SDHC (Isoform of F7D5F3, Succinate dehydrogenase cytochrome b560 subunit, mitochondrial) in Equus caballus

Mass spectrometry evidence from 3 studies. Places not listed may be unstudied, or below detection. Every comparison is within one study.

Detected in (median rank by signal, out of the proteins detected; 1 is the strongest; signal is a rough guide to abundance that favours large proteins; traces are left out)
• left atrium | #740 of 3100 (1 study)
• left ventricle | #1500 of 3600 (2 studies, 500 to 2500)
• superficial digital flexor tendon | #1700 of 4600 (1 study)
• right atrium | #1700 of 3900 (2 studies, 720 to 2600)
• deep digital flexor tendon | #2100 of 3900 (1 study)
• common digital extensor tendon | #2100 of 3800 (1 study)

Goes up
• left atrium myocardial biopsies of horses | atrial fibrillation vs control | 2.8× (n=6)